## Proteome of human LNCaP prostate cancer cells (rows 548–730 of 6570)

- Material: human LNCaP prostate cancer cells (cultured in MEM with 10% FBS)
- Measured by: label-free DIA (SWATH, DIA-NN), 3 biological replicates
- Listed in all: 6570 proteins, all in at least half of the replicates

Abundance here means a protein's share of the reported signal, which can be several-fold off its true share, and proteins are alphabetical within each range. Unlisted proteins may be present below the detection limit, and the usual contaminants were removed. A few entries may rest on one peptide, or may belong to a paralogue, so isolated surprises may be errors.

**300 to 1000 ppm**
gene	protein id	name
ABHD11	Q8NFV4	sn-1-specific diacylglycerol lipase ABHD11
ACADSB	P45954	Short/branched chain specific acyl-CoA dehydrogenase, mitochondrial
ACTR2	P61160	Actin-related protein 2
ADH5	P11766	Alcohol dehydrogenase class-3
AFG3L2	Q9Y4W6	Mitochondrial inner membrane m-AAA protease component AFG3L2
AHSA1	O95433	Activator of 90 kDa heat shock protein ATPase homolog 1
AIMP1	Q12904	Aminoacyl tRNA synthase complex-interacting multifunctional protein 1
AIMP2	Q13155	Aminoacyl tRNA synthase complex-interacting multifunctional protein 2
API5	Q9BZZ5	Apoptosis inhibitor 5
ATP5IF1	Q9UII2	ATPase inhibitor, mitochondrial
BPNT1	O95861	3'(2'),5'-bisphosphate nucleotidase 1
BUB3	O43684	Mitotic checkpoint protein BUB3
CACYBP	Q9HB71	Calcyclin-binding protein
CD9	P21926	CD9 antigen
CDC37	Q16543	Hsp90 co-chaperone Cdc37
CHORDC1	Q9UHD1	Cysteine and histidine-rich domain-containing protein 1
CISD3	P0C7P0	CDGSH iron-sulfur domain-containing protein 3, mitochondrial
CLTA	P09496	Clathrin light chain A
CNPY2	Q9Y2B0	Protein canopy homolog 2
COPB2	P35606	Coatomer subunit beta'
DDX17	Q92841	Probable ATP-dependent RNA helicase DDX17
DECR1	Q16698	2,4-dienoyl-CoA reductase [(3E)-enoyl-CoA-producing], mitochondrial
EIF3A	Q14152	Eukaryotic translation initiation factor 3 subunit A
EIF3B	P55884	Eukaryotic translation initiation factor 3 subunit B
EIF3F	O00303	Eukaryotic translation initiation factor 3 subunit F
EIF4A3	P38919	Eukaryotic initiation factor 4A-III
EIF4E	P06730	Eukaryotic translation initiation factor 4E
EIF4G1	Q04637	Eukaryotic translation initiation factor 4 gamma 1
EIF4H	Q15056	Eukaryotic translation initiation factor 4H
ERP44	Q9BS26	Endoplasmic reticulum resident protein 44
FARSB	Q9NSD9	Phenylalanine--tRNA ligase beta subunit
FDXR	P22570	NADPH:adrenodoxin oxidoreductase, mitochondrial
FKBP10	Q96AY3	Peptidyl-prolyl cis-trans isomerase FKBP10
FKBP2	P26885	Peptidyl-prolyl cis-trans isomerase FKBP2
FLNB	O75369	Filamin-B
FOLH1	Q04609	Glutamate carboxypeptidase 2
FUS	P35637	RNA-binding protein FUS
GFM1	Q96RP9	Elongation factor G, mitochondrial
GSPT1	P15170	Eukaryotic peptide chain release factor GTP-binding subunit ERF3A
GSTM3	P21266	Glutathione S-transferase Mu 3
HACD3	Q9P035	Very-long-chain (3R)-3-hydroxyacyl-CoA dehydratase 3
HARS1	P12081	Histidine--tRNA ligase, cytoplasmic
HINT2	Q9BX68	Adenosine 5'-monophosphoramidase HINT2
HNRNPAB	Q99729	Heterogeneous nuclear ribonucleoprotein A/B
IDH3A	P50213	Isocitrate dehydrogenase [NAD] subunit alpha, mitochondrial
IVD	P26440	Isovaleryl-CoA dehydrogenase, mitochondrial
JUP	P14923	Junction plakoglobin
LETM1	O95202	Mitochondrial proton/calcium exchanger protein
LMNB1	P20700	Lamin-B1
LRBA	P50851	Lipopolysaccharide-responsive and beige-like anchor protein
MAT2A	P31153	S-adenosylmethionine synthase isoform type-2
MCM3	P25205	DNA replication licensing factor MCM3
MYL12B/MYL12A	O14950	Myosin regulatory light chain 12B
NIT2	Q9NQR4	Omega-amidase NIT2
NOP56	O00567	Nucleolar protein 56
NSF	P46459	Vesicle-fusing ATPase
NUP210	Q8TEM1	Nuclear pore membrane glycoprotein 210
OGDH	Q02218	2-oxoglutarate dehydrogenase complex component E1
PDIA6	Q15084	Protein disulfide-isomerase A6
PFDN2	Q9UHV9	Prefoldin subunit 2
PGM2	Q96G03	Phosphopentomutase
PGRMC1	O00264	Membrane-associated progesterone receptor component 1
PNPO	Q9NVS9	Pyridoxine-5'-phosphate oxidase
PPIE	Q9UNP9	Peptidyl-prolyl cis-trans isomerase E
PRPS1	P60891	Ribose-phosphate pyrophosphokinase 1
PRRC1	Q96M27	Protein PRRC1
PSMB3	P49720	Proteasome subunit beta type-3
PSMB7	Q99436	Proteasome subunit beta type-7
PSMC2	P35998	26S proteasome regulatory subunit 7
PSMC4	P43686	26S proteasome regulatory subunit 6B
PSMD13	Q9UNM6	26S proteasome non-ATPase regulatory subunit 13
PSME2	Q9UL46	Proteasome activator complex subunit 2
RAB2A	P61019	Ras-related protein Rab-2A
RARS1	P54136	Arginine--tRNA ligase, cytoplasmic
RPL29	P47914	Large ribosomal subunit protein eL29
RPL36AL	Q969Q0	Ribosomal protein eL42-like
RPL38	P63173	Large ribosomal subunit protein eL38
RPP38	P78345	Ribonuclease P protein subunit p38
RPS15	P62841	Small ribosomal subunit protein uS19
RPS27L	Q71UM5	Ribosomal protein eS27-like
RUVBL2	Q9Y230	RuvB-like 2
SEC31A	O94979	Protein transport protein Sec31A
SF3B3	Q15393	Splicing factor 3B subunit 3
SLC25A4	P12235	ADP/ATP translocase 1
SLC27A4	Q6P1M0	Long-chain fatty acid transport protein 4
SLC2A1	P11166	Solute carrier family 2, facilitated glucose transporter member 1
SRSF7	Q16629	Serine/arginine-rich splicing factor 7
STT3A	P46977	Dolichyl-diphosphooligosaccharide--protein glycosyltransferase subunit STT3A
SUMO1	P63165	Small ubiquitin-related modifier 1
TIMM13	Q9Y5L4	Mitochondrial import inner membrane translocase subunit Tim13
TKFC	Q3LXA3	Triokinase/FMN cyclase
TMED4	Q7Z7H5	Transmembrane emp24 domain-containing protein 4
TMED9	Q9BVK6	Transmembrane emp24 domain-containing protein 9
TMEM205	Q6UW68	Transmembrane protein 205
TMPRSS2	O15393	Transmembrane protease serine 2
TPD52	P55327	Tumor protein D52
TPT1	P13693	Translationally-controlled tumor protein
TXNRD1	Q16881	Thioredoxin reductase 1, cytoplasmic
UBE2D3	P61077	Ubiquitin-conjugating enzyme E2 D3
UBE2K	P61086	Ubiquitin-conjugating enzyme E2 K
UBE2V1	Q13404	Ubiquitin-conjugating enzyme E2 variant 1
UFM1	P61960	Ubiquitin-fold modifier 1
VAPA	Q9P0L0	Vesicle-associated membrane protein-associated protein A
VARS1	P26640	Valine--tRNA ligase
VDAC3	Q9Y277	Non-selective voltage-gated ion channel VDAC3

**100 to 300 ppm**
gene name	protein id	name
ACY1	Q03154	Aminoacylase-1
ANXA7	P20073	Annexin A7
ARL6IP5	O75915	PRA1 family protein 3
BDH1	Q02338	D-beta-hydroxybutyrate dehydrogenase, mitochondrial
BLVRA	P53004	Biliverdin reductase A
BTF3	P20290	Transcription factor BTF3
BTF3L4	Q96K17	Transcription factor BTF3 homolog 4
CAP1	Q01518	Adenylyl cyclase-associated protein 1
CBR1	P16152	Carbonyl reductase [NADPH] 1
CISD2	Q8N5K1	CDGSH iron-sulfur domain-containing protein 2
CORO1B	Q9BR76	Coronin-1B
CSNK2B	P67870	Casein kinase II subunit beta
CTNNA1	P35221	Catenin alpha-1
DDX1	Q92499	ATP-dependent RNA helicase DDX1
EIF3E	P60228	Eukaryotic translation initiation factor 3 subunit E
EIF4B	P23588	Eukaryotic translation initiation factor 4B
ERLIN2	O94905	Erlin-2
EWSR1	Q01844	RNA-binding protein EWS
EZR	P15311	Ezrin
FKBP5	Q13451	Peptidyl-prolyl cis-trans isomerase FKBP5
GBA3	Q9H227	Cytosolic beta-glucosidase
GCA	P28676	Grancalcin
GET3	O43681	ATPase GET3
GMPS	P49915	GMP synthase [glutamine-hydrolyzing]
GNL3	Q9BVP2	Guanine nucleotide-binding protein-like 3
GNPDA1	P46926	Glucosamine-6-phosphate deaminase 1
HAS1	Q92839	Hyaluronan synthase 1
HEBP2	Q9Y5Z4	Heme-binding protein 2
HM13	Q8TCT9	Signal peptide peptidase
HMGB2	P26583	High mobility group protein B2
HNRNPL	P14866	Heterogeneous nuclear ribonucleoprotein L
HSPH1	Q92598	Heat shock protein 105 kDa
IMMT	Q16891	MICOS complex subunit MIC60
ISOC2	Q96AB3	Isochorismatase domain-containing protein 2
LMAN1	P49257	Protein ERGIC-53
MAGOHB	Q96A72	Protein mago nashi homolog 2
MAPRE1	Q15691	Microtubule-associated protein RP/EB family member 1
MARCKSL1	P49006	MARCKS-related protein
MARS1	P56192	Methionine--tRNA ligase, cytoplasmic
MCM7	P33993	DNA replication licensing factor MCM7
MLEC	Q14165	Malectin
NDUFV2	P19404	NADH dehydrogenase [ubiquinone] flavoprotein 2, mitochondrial
NME3	Q13232	Nucleoside diphosphate kinase 3
NUMA1	Q14980	Nuclear mitotic apparatus protein 1
NUP85	Q9BW27	Nuclear pore complex protein Nup85
OCIAD1	Q9NX40	OCIA domain-containing protein 1
PDCD6IP	Q8WUM4	Programmed cell death 6-interacting protein
POU4F1	Q01851	POU domain, class 4, transcription factor 1
PPP3CA	Q08209	Protein phosphatase 3 catalytic subunit alpha
PRKAR2A	P13861	cAMP-dependent protein kinase type II-alpha regulatory subunit
PRMT5	O14744	Protein arginine N-methyltransferase 5
PSMB2	P49721	Proteasome subunit beta type-2
PSMB5	P28074	Proteasome subunit beta type-5
PSMD3	O43242	26S proteasome non-ATPase regulatory subunit 3
PSMD6	Q15008	26S proteasome non-ATPase regulatory subunit 6
PTPA	Q15257	Serine/threonine-protein phosphatase 2A activator
RPS24	P62847	Small ribosomal subunit protein eS24
RRM1	P23921	Ribonucleoside-diphosphate reductase large subunit
SEPTIN2	Q15019	Septin-2
SERBP1	Q8NC51	SERPINE1 mRNA-binding protein 1
SLC25A13	Q9UJS0	Electrogenic aspartate/glutamate antiporter SLC25A13, mitochondrial
SLC25A22	Q9H936	Mitochondrial glutamate carrier 1
SPRYD4	Q8WW59	SPRY domain-containing protein 4
SRP14	P37108	Signal recognition particle 14 kDa protein
SRRT	Q9BXP5	Serrate RNA effector molecule homolog
SSR4	P51571	Translocon-associated protein subunit delta
SUCLG2	Q96I99	Succinate--CoA ligase [GDP-forming] subunit beta, mitochondrial
SYPL1	Q16563	Synaptophysin-like protein 1
THYN1	Q9P016	Thymocyte nuclear protein 1
TMA7	Q9Y2S6	Translation machinery-associated protein 7
TMED7	Q9Y3B3	Transmembrane emp24 domain-containing protein 7
TNPO1	Q92973	Transportin-1
TOMM70	O94826	Mitochondrial import receptor subunit TOM70
TTLL12	Q14166	Tubulin--tyrosine ligase-like protein 12
UBE2L3	P68036	Ubiquitin-conjugating enzyme E2 L3
UQCRB	P14927	Cytochrome b-c1 complex subunit 7
VCL	P18206	Vinculin
VPS26A	O75436	Vacuolar protein sorting-associated protein 26A